## BET degrader pretreatment before the FKBP12–BRD4 bifunctional a1dj in human MV4-11 leukemia cells

Human MV4-11 acute myeloid leukemia cells were pretreated with the BRD4-directed PROTAC 43 (100 nM, 5 hours) or with DMSO. Both sets then received 10 nM a1dj for 2 hours. a1dj is a heterobifunctional ligand that binds FKBP12 and BRD4 simultaneously. The comparison therefore shows what removing BET proteins adds on top of exposure to the bifunctional compound.

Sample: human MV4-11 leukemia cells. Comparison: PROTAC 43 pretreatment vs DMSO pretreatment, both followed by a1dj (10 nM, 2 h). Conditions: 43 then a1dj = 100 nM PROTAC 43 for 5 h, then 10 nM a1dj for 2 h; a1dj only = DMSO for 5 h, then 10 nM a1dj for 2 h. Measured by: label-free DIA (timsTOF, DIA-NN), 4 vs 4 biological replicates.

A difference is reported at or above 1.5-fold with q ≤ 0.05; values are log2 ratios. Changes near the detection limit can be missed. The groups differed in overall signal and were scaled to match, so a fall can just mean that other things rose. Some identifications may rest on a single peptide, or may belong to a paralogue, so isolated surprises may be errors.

Of 6654 proteins tested, 1 was higher and 20 lower in “43 then a1dj” than in “a1dj only”.

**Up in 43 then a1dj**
Cellular tumor antigen p53 (TP53): +2.1, 4/4 agree.

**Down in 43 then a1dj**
Bromodomain-containing protein 4 (BRD4): -3.6, 3/3 agree; Bromodomain-containing protein 3 (BRD3): -3.5, 2/2 agree; Bromodomain-containing protein 2 (BRD2): -2.1, 2/2 agree; Amphoterin-induced protein 3 (AMIGO3): -1.7, 3/3 agree; UAP56-interacting factor (FYTTD1): -1.4, 3/3 agree; E3 ubiquitin-protein ligase RNF181 (RNF181): -1.1, 4/4 agree; Leukocyte receptor cluster member 1 (LENG1): -1.0, 4/4 agree; Zinc finger protein 557 (ZNF557): -1.0, 3/3 agree; Zinc finger protein 623 (ZNF623): -0.9, 4/4 agree; DNA-directed RNA polymerase II subunit RPB1 (POLR2A): -0.8, 4/4 agree; Ribosome biogenesis protein NOP53 (NOP53): -0.8, 4/4 agree; Chromatin target of PRMT1 protein (CHTOP): -0.7, 4/4 agree; Transcription factor JunB (JUNB): -0.7, 4/4 agree; Active regulator of SIRT1 (RPS19BP1): -0.7, 4/4 agree; Probable U3 small nucleolar RNA-associated protein 11 (UTP11): -0.7, 4/4 agree; Geminin (GMNN): -0.6, 4/4 agree; Ribosomal protein uL30-like (RPL7L1): -0.6, 4/4 agree; Rac GTPase-activating protein 1 (RACGAP1): -0.6, 4/4 agree; Pre-mRNA-splicing factor SYF2 (SYF2): -0.6, 4/4 agree.
Polymerase delta-interacting protein 3 (POLDIP3): -0.6, 4/4 agree.

BRD4 and BRD3 each fall about 11-fold and BRD2 about fourfold, confirming broad BET degradation. p53 rises roughly fourfold. JunB, RNA polymerase II and several nucleolar factors decrease modestly.